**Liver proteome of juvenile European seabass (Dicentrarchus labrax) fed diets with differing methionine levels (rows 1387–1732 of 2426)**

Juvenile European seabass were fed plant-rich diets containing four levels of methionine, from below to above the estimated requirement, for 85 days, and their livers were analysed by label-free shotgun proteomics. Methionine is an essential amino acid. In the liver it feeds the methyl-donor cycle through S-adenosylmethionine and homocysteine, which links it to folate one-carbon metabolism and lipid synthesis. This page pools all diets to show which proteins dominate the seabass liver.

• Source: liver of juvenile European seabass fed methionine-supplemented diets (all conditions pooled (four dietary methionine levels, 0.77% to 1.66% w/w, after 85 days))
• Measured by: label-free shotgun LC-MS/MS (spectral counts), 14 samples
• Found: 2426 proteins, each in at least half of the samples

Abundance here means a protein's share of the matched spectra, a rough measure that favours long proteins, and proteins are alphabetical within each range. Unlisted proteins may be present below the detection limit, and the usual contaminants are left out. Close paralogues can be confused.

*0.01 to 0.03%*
• 42SP50 (Elongation factor 1-alpha)
• A0A8C4DAF8 (Apolipoprotein Eb)
• A0A8C4DAT8 ([tau protein] kinase)
• A0A8C4DEQ5 (Amine oxidase domain-containing protein)
• A0A8C4DKU5 (Succinate dehydrogenase [ubiquinone] flavoprotein subunit, mitochondrial)
• A0A8C4DL25 (RRM domain-containing protein)
• A0A8C4DNX3 (Ribosome biogenesis regulatory protein)
• A0A8C4DVK0 (Nucleobindin 2)
• A0A8C4DZ78 (U1 small nuclear ribonucleoprotein 70 kDa)
• A0A8C4E1K0 (PCI domain-containing protein)
• A0A8C4E2J0 (dolichyl-phosphate beta-glucosyltransferase)
• A0A8C4E6G8 (non-specific serine/threonine protein kinase)
• A0A8C4E7F5 (NAD(P)(+)--arginine ADP-ribosyltransferase)
• A0A8C4E804 (E2 ubiquitin-conjugating enzyme)
• A0A8C4E9K7 (PLAC domain-containing protein)
• A0A8C4EI35 (Sorbin and SH3 domain-containing protein 1)
• A0A8C4EIY5 (ER membrane protein complex subunit 1)
• A0A8C4EJG4 (Mitochondrial import inner membrane translocase subunit TIM44)
• A0A8C4ELJ3 (Heterogeneous nuclear ribonucleoprotein H3 (2H9))
• A0A8C4EP26 (C-type lectin domain-containing protein)
• A0A8C4EQW0 (UDP-N-acetylglucosamine--peptide N-acetylglucosaminyltransferase 110 kDa subunit)
• A0A8C4EST9 (Glutaredoxin domain-containing protein)
• A0A8C4EY85 (Transmembrane protein 62)
• A0A8C4EYN7 (Plastin-3)
• A0A8C4F2G9 (Splicing factor, arginine/serine-rich 1)
• A0A8C4F349 (Cysteine-rich protein 2)
• A0A8C4F3T1 (Prefoldin subunit 2)
• A0A8C4F692 (Mitochondrial pyruvate carrier)
• A0A8C4FCG1 (Protein phosphatase 2, regulatory subunit A, beta b)
• A0A8C4GFG7 (Small ribosomal subunit protein uS4)
• A0A8C4GH83 (ATP synthase subunit d, mitochondrial)
• A0A8C4GPX9 (Paraoxonase)
• A0A8C4GQ39 (proteasome endopeptidase complex)
• A0A8C4GQ96 (40S ribosomal protein S27)
• A0A8C4GWP2 (6-phosphofructokinase)
• A0A8C4H277 (Cystatin fetuin-B-type domain-containing protein)
• A0A8C4H733 (Actin-related protein 2/3 complex subunit)
• A0A8C4H8Q6 (GTPase activating protein (SH3 domain) binding protein 1)
• A0A8C4H9X4 (Sorting and assembly machinery component 50 homolog, like)
• A0A8C4HC24 (N-acylneuraminate cytidylyltransferase)
• A0A8C4HG52 (Large ribosomal subunit protein eL31)
• A0A8C4HJ01 (Cystatin fetuin-A-type domain-containing protein)
• A0A8C4HQZ3 (Importin subunit alpha)
• A0A8C4HWQ9 (Si:ch211-103n10.5)
• A0A8C4I1Z7 (Ethanolamine-phosphate phospho-lyase)
• A0A8C4IA23 (non-specific serine/threonine protein kinase)
• A0A8C4IAE8 (trypsin)
• A0A8C4II00 (Peroxisomal trans-2-enoyl-CoA reductase)
• A0A8C4IJE1 (Cysteine desulfurase)
• A0A8C4IRK6 (cAMP-dependent protein kinase type II-alpha regulatory subunit)
• A0A8C4IS96 (Ig-like domain-containing protein)
• A0A8C4IUA5 (Ubiquitin-conjugating enzyme E2 variant 2)
• A0A8C4IUB3 (Si:ch211-93g23.2)
• A0A8C4NHR9 (Heterochromatin protein 1-binding protein 3)
• A0A8C4NPK0 (Copper transport protein ATOX1)
• A0A8C4NQ30 (threonine--tRNA ligase)
• A0A8C4P076 (Catenin beta like 1)
• A0A8P4G257 (Epiplakin)
• A0A8P4G2K6 (Rho GDP-dissociation inhibitor 1)
• A0A8P4G5A4 (Programmed cell death protein 5)
• A0A8P4G7T8 (40S ribosomal protein S27)
• A0A8P4GEC5 (3-hydroxyisobutyryl-CoA hydrolase)
• A0A8P4GFZ6 (Prefoldin 5)
• A0A8P4GJ40 (NADH dehydrogenase [ubiquinone] flavoprotein 2, mitochondrial)
• A0A8P4GKP4 (Neuropilin)
• A0A8P4GKU2 (Dolichol-phosphate mannosyltransferase subunit 1)
• A0A8P4GN87 (Phytanoyl-CoA dioxygenase domain-containing protein 1)
• A0A8P4GNL3 (V-rel avian reticuloendotheliosis viral oncogene homolog A)
• A0A8P4GU80 (Prefoldin subunit 3)
• A0A8P4JZL3 (ADP-ribosylation factor-like protein 1)
• A0A8P4K238 (glutamine--fructose-6-phosphate transaminase (isomerizing))
• A0A8P4K7A2 (Afadin)
• A0A8P4KH45 (Large ribosomal subunit protein P2)
• A0A8P4KI11 (CXXC motif containing zinc binding protein)
• A0A8P4KMQ0 (Dynein light intermediate chain)
• A0A8P4KNH0 (RRM domain-containing protein)
• A0A8P4KTK0 (Growth arrest-specific 2a)
• abhd14b (Putative protein-lysine deacylase ABHD14B)
• acin1b (Apoptotic chromatin condensation inducer 1b)
• ACOT8 (Acyl-coenzyme A thioesterase 8)
• acot9.1 (HotDog ACOT-type domain-containing protein)
• actl6a (Actin-like 6A)
• adhfe1 (Hydroxyacid-oxoacid transhydrogenase, mitochondrial)
• agfg2 (ArfGAP with FG repeats 2)
• aimp2 (Aminoacyl tRNA synthase complex-interacting multifunctional protein 2)
• AK1 (Adenylate kinase isoenzyme 1)
• alpl (Alkaline phosphatase)
• anp32b (Acidic leucine-rich nuclear phosphoprotein 32 family member)
• ap3d1 (AP-3 complex subunit delta-1)
• APOA1BP (NAD(P)H-hydrate epimerase)
• apoba (Apolipoprotein Ba)
• aqr (RNA helicase aquarius)
• arf2a (ADP-ribosylation factor)
• arfgap2 (ADP-ribosylation factor GTPase-activating protein 2)
• arhgef1 (Rho guanine nucleotide exchange factor (GEF) 1)
• aspg (asparaginase)
• atl2 (GB1/RHD3-type G domain-containing protein)
• atl3 (Atlastin 3)
• atp1b1b (Sodium/potassium-transporting ATPase subunit beta)
• atp5if1b (ATPase inhibitor, mitochondrial)
• atp6v0a1a (V-type proton ATPase subunit a)
• atp6v1g1 (V-type proton ATPase subunit G)
• bmp2k (non-specific serine/threonine protein kinase)
• bphl (AB hydrolase-1 domain-containing protein)
• bud31 (Protein BUD31 homolog)
• cant1a (Soluble calcium-activated nucleotidase 1)
• CEL (Carboxylic ester hydrolase)
• clpp (ATP-dependent Clp protease proteolytic subunit)
• clpxb (ATP-dependent clpX-like chaperone, mitochondrial)
• clta (Clathrin light chain)
• cobll1b (Cordon-bleu WH2 repeat protein like 1)
• COL12A1 (Collagen alpha-1(XII) chain)
• cops3 (COP9 signalosome complex subunit 3)
• COPS5 (COP9 signalosome complex subunit 5)
• COX7R (Cytochrome c oxidase subunit 7A2-like, mitochondrial)
• CPNE3 (Copine-3)
• cpox (Oxygen-dependent coproporphyrinogen-III oxidase, mitochondrial)
• cpt1ab (carnitine O-palmitoyltransferase)
• cratb (Choline/carnitine acyltransferase domain-containing protein)
• csrp1a (Cysteine and glycine-rich protein 1)
• ctsa (Carboxypeptidase)
• ctsba (Cathepsin B)
• cwf19l1 (CWF19-like protein 1)
• dbn1 (Drebrin)
• dcn (Decorin)
• ddx23 (Probable ATP-dependent RNA helicase DDX23)
• ddx39ab (RNA helicase)
• denr (Density-regulated protein)
• dhx58 (RNA helicase)
• DLA_Ib00370 (VPS35 endosomal protein-sorting factor-like)
• dnaja2a (DnaJ homolog subfamily A member 2)
• dpp7 (Dipeptidyl peptidase 2)
• dpy19l1l (Dpy-19-like 1, like (H. sapiens))
• drg2 (Developmentally-regulated GTP-binding protein 2)
• dsc2l (Desmocollin 1)
• eif2b3 (Translation initiation factor eIF2B subunit gamma)
• EIF6 (Eukaryotic translation initiation factor 6)
• ela3l (Elastase 3 like)
• ELOC (Elongin-C)
• eml2 (Echinoderm microtubule-associated protein-like 2)
• ENOPH1 (Enolase-phosphatase E1)
• entpd1 (Ectonucleoside triphosphate diphosphohydrolase 1)
• ephx1 (Epoxide hydrolase)
• ergic3 (Endoplasmic reticulum-Golgi intermediate compartment protein)
• erh (Enhancer of rudimentary homolog)
• esyt1b (Extended synaptotagmin-1)
• fahd1 (Oxaloacetate tautomerase FAHD1, mitochondrial)
• fggy (FGGY carbohydrate kinase domain-containing protein)
• fkbp4 (peptidylprolyl isomerase)
• foxk1 (Forkhead box K1)
• gak (Cyclin-G-associated kinase)
• galm (Aldose 1-epimerase)
• gclc (Glutamate--cysteine ligase)
• gls2b (glutaminase)
• gnpda1 (Glucosamine-6-phosphate isomerase)
• golga4 (Golgin A4)
• gps1 (COP9 signalosome complex subunit 1)
• H10 (H1.0 linker histone)
• HABP2-PROV (trypsin)
• hdhd5 (Haloacid dehalogenase-like hydrolase domain-containing 5)
• HEXDC (beta-N-acetylhexosaminidase)
• hibadha (3-hydroxyisobutyrate dehydrogenase)
• hint1 (HIT domain-containing protein)
• hp (Haptoglobin)
• hsd11b1la (Hydroxysteroid (11-beta) dehydrogenase 1-like a)
• ido1 (Indoleamine 2,3-dioxygenase 1)
• ilf2 (DZF domain-containing protein)
• inpp1 (Inositol polyphosphate 1-phosphatase)
• ITPA (Inosine triphosphate pyrophosphatase)
• kng1 (Cystatin kininogen-type domain-containing protein)
• lasp1 (LIM and SH3 domain protein 1)
• ldha (L-lactate dehydrogenase)
• lgals2b (Galectin)
• lin7c (Lin-7 homolog C (C. elegans))
• LOC127349857 (G protein subunit beta 4)
• LOC127350257 (Reticulon)
• LOC127351335 (SH3 domain-containing protein)
• LOC127351669 (Retinol dehydrogenase 11)
• LOC127351803 (UDP-glucuronosyltransferase)
• LOC127351907 (Tetraspanin)
• LOC127352297 (Putative IL-4 receptor)
• LOC127352819 (Uncharacterized protein)
• LOC127353164 (Extended synaptotagmin-2)
• LOC127353894 (Acyl-coenzyme A thioesterase 4)
• LOC127354161 (Heme oxygenase)
• LOC127354596 (Endoplasmic reticulum resident protein 27)
• LOC127354664 (RNA helicase)
• LOC127354689 (C-type lectin domain-containing protein)
• LOC127356358 (Growth factor receptor-bound protein 2b)
• LOC127356612 (Protein NLRC3)
• LOC127357701 (Alpha-L-fucosidase)
• LOC127358125 (Prune exopolyphosphatase 1)
• LOC127358220 (Tubulin beta chain)
• LOC127358302 (Prolyl endopeptidase)
• LOC127358598 (Ras-related protein Rap-1b)
• LOC127360191 (ELAV-like protein)
• LOC127361630 (Eukaryotic translation initiation factor 5A)
• LOC127362163 (Alpha-2-macroglobulin)
• LOC127362286 (Porphobilinogen deaminase)
• LOC127362538 (Beta-galactosidase)
• LOC127362551 (Eukaryotic translation initiation factor 4 gamma 1)
• LOC127362918 (Alpha-2-macroglobulin)
• LOC127362986 (Collagen type VI alpha 6 chain)
• LOC127363455 (RNA-binding protein Musashi homolog 2)
• LOC127363815 (HMG box domain-containing protein)
• LOC127364302 (Four and a half LIM domains protein 1)
• LOC127365196 (Cytochrome c domain-containing protein)
• LOC127365409 (peptidylprolyl isomerase)
• LOC127365459 (Tubulin alpha chain)
• LOC127366194 (CCR4-NOT transcription complex subunit 9)
• LOC127366199 (glycerol kinase)
• LOC127366578 (Casein kinase II subunit beta)
• LOC127367924 (LRRCT domain-containing protein)
• LOC127369118 (small monomeric GTPase)
• LOC127372151 (Calcium-transporting ATPase)
• LOC127373191 (calcium/calmodulin-dependent protein kinase)
• LOC127374471 (DNA-directed RNA polymerase subunit beta)
• LOC127374963 (MIF4G domain-containing protein)
• LOC127375564 (Lectin, mannose-binding 2-like b)
• LOC127375678 (Immediate early response 3-interacting protein 1)
• LOC127376010 (Cytochrome c oxidase subunit 5B, mitochondrial)
• LOC127376436 (Actin, cytoplasmic 1)
• LOC127377540 (Cytochrome c oxidase subunit 4)
• LOC127378413 (Splicing factor U2AF 35 kDa subunit)
• lrba (Neurobeachin)
• lsp1a (Lymphocyte specific protein 1 a)
• luc7l3 (Cisplatin resistance-associated overexpressed protein)
• man2a1 (Alpha-mannosidase)
• mapk3 (Mitogen-activated protein kinase)
• marc1 (MOSC domain-containing protein)
• mcee (Methylmalonyl-CoA epimerase, mitochondrial)
• mecr (Enoyl-[acyl-carrier-protein] reductase, mitochondrial)
• mob1a (MOB kinase activator 1A)
• mospd2 (Motile sperm domain containing 2)
• mrpl15 (Large ribosomal subunit protein uL15m)
• mthfs (5-formyltetrahydrofolate cyclo-ligase)
• MYO1D (Unconventional myosin-Id)
• nadk2 (NAD kinase 2, mitochondrial)
• napsa (Peptidase A1 domain-containing protein)
• NAT13 (N-alpha-acetyltransferase 50)
• naxd (ATP-dependent (S)-NAD(P)H-hydrate dehydratase)
• ND1 (NADH-ubiquinone oxidoreductase chain 1)
• NDUB8 (NADH dehydrogenase [ubiquinone] 1 beta subcomplex subunit 8, mitochondrial)
• ndufa13 (NADH dehydrogenase [ubiquinone] 1 alpha subcomplex subunit 13)
• ndufa2 (NADH dehydrogenase [ubiquinone] 1 alpha subcomplex subunit 2)
• ndufa9a (NADH dehydrogenase [ubiquinone] 1 alpha subcomplex subunit 9, mitochondrial)
• ndufb10 (NADH dehydrogenase [ubiquinone] 1 beta subcomplex subunit 10)
• nherf1b (Na(+)/H(+) exchange regulatory cofactor NHE-RF1)
• nup210 (Nucleoporin 210)
• pafah1b3 (Platelet-activating factor acetylhydrolase IB subunit alpha1)
• pak2b (non-specific serine/threonine protein kinase)
• phka2 (Phosphorylase b kinase regulatory subunit)
• phyh (Phytanoyl-CoA dioxygenase, peroxisomal)
• PISD (Phosphatidylserine decarboxylase proenzyme, mitochondrial)
• plekhf2 (Pleckstrin homology domain-containing family F member 2)
• plin3 (Perilipin)
• pmvk (Phosphomevalonate kinase)
• poldip2 (Polymerase delta-interacting protein 2)
• ppic (Peptidyl-prolyl cis-trans isomerase)
• ppih (Peptidyl-prolyl cis-trans isomerase)
• ppm1g (Protein phosphatase 1G)
• ppp1r21 (Protein phosphatase 1 regulatory subunit 21)
• ppp3ccb (Serine/threonine-protein phosphatase)
• preb (Prolactin regulatory element binding)
• prkag1 (5'-AMP-activated protein kinase subunit gamma-1)
• psmg2 (Proteasome assembly chaperone 2)
• psmg3 (Proteasome (prosome, macropain) assembly chaperone 3)
• ptgesl (Prostaglandin E synthase 2)
• pycard (PYD and CARD domain containing)
• pyroxd2 (Pyridine nucleotide-disulfide oxidoreductase domain-containing protein 2)
• RAB5C (small monomeric GTPase)
• rabgap1l (Rab-GAP TBC domain-containing protein)
• RBKS (Ribokinase)
• reep5 (Receptor expression-enhancing protein)
• rgn (Regucalcin)
• RL22 (Large ribosomal subunit protein eL22)
• RLA2 (Large ribosomal subunit protein P2)
• rlbp1b (Retinaldehyde binding protein 1b)
• rpl35 (Large ribosomal subunit protein uL29)
• rtn3 (Reticulon)
• ruvbl1 (RuvB-like helicase)
• sacm1la (SAC domain-containing protein)
• sbds (Ribosome maturation protein SBDS)
• serpinh1b (Serpin H1)
• sf1 (Alpha-1,4 glucan phosphorylase)
• sf3b2 (Splicing factor 3b, subunit 2)
• sfxn5a (Sidoreflexin)
• si:ch211-117n7.7 (Si:ch211-117n7.6)
• si:ch211-198a12.6 (C2H2-type domain-containing protein)
• si:dkey-40c11.2 (Drebrin)
• si:dkey-51e6.1 (14 kDa phosphohistidine phosphatase)
• slc22a16 (Solute carrier family 22 member 16)
• snrnp40 (U5 small nuclear ribonucleoprotein 40 kDa protein)
• SNRP1C (U1 small nuclear ribonucleoprotein C)
• spcs3 (Signal peptidase complex subunit 3)
• srsf5b (Serine/arginine-rich splicing factor 5)
• srsf7a (Splicing factor, arginine/serine-rich 7)
• ssrp1a (FACT complex subunit SSRP1)
• st3gal8 (CMP-N-acetylneuraminate-beta-galactosamide-alpha-2,3-sialyltransferase 2)
• stbd1 (Starch-binding domain-containing protein 1)
• stk24a (non-specific serine/threonine protein kinase)
• stx7l (Syntaxin-7)
• surf4 (Surfeit locus protein 4)
• tbl1xr1a (TBL1X/Y related 1)
• TCEB2 (Elongin-B)
• timm13 (Mitochondrial import inner membrane translocase subunit)
• tjp1a (Zona occludens protein 1)
• tjp3 (Tight junction protein 3)
• tm9sf2 (Transmembrane 9 superfamily member)
• tmem86b (lysoplasmalogenase)
• tmlhe (Trimethyllysine dioxygenase, mitochondrial)
• tmx1 (Thioredoxin-related transmembrane protein 1)
• tollip (Toll interacting protein)
• tpd52l2b (Tpd52 like 2b)
• trim25 (RING-type E3 ubiquitin transferase)
• TSFM (Elongation factor Ts, mitochondrial)
• uba2 (SUMO-activating enzyme subunit 2)
• uba6 (Ubiquitin-like modifier-activating enzyme 6)
• ubap2l (Ubiquitin associated protein 2-like)
• ubtf (Upstream binding transcription factor)
• ufsp2 (Ufm1-specific protease 2)
• uggt2 (UDP-glucose ceramide glucosyltransferase-like 1)
• usp10 (Ubiquitin carboxyl-terminal hydrolase)
• vamp3 (V-SNARE coiled-coil homology domain-containing protein)
• VKORC1L1 (vitamin-K-epoxide reductase (warfarin-sensitive))
• vps4b (vesicle-fusing ATPase)
• vta1 (Vacuolar protein sorting-associated protein VTA1 homolog)
• vwa8 (von Willebrand factor A domain-containing protein 8)
• washc5 (WASH complex subunit 5)
• XRCC6 (DNA helicase)
• xrn1 (5'-3' exoribonuclease 1)
• xrn2 (5'-3' exoribonuclease)
• yrk (Tyrosine-protein kinase)
• zgc:110843 (Zgc:110843)
• zgc:158868 (C-factor)
• zgc:162297 (Zgc:162297)

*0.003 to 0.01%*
• A0A8C4DVB8 (Sulfurtransferase)
• A0A8C4F1J1 (Translation initiation factor eIF2B subunit alpha)
• A0A8C4III7 (Hcy-binding domain-containing protein)
• CPPED1 (Serine/threonine-protein phosphatase CPPED1)
• fcho2 (F-BAR domain only protein 2)
• galcb (Galactocerebrosidase)
• GOLPH3 (Golgi phosphoprotein 3)
• ivns1abpa (Influenza virus NS1A binding protein a)
• LOC127367036 (Carboxypeptidase Q)
• pa2g4a (Proliferation-associated 2G4, a)